== Canis lupus 26S proteasome non-ATPase regulatory subunit 2 (PSMD2) ==

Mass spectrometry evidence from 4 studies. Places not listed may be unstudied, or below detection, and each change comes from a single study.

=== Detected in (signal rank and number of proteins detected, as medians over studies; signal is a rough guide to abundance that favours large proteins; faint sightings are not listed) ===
mammary tumor; no. 360 of 2000 (1 study)
SI-6 cells (Canis lupus familiaris with Influenza A virus); no. 350 of 1300 (1 study)
MDCK cells (Canis lupus familiaris with Influenza A virus); no. 370 of 1300 (1 study)
endothelial colony-forming cells; no. 900 of 7200 (1 study)

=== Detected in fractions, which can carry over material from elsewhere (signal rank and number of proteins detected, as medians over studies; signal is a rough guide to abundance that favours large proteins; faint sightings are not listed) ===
dog uterine stromal cells, extracellular vesicles; no. 540 of 2200 (1 study)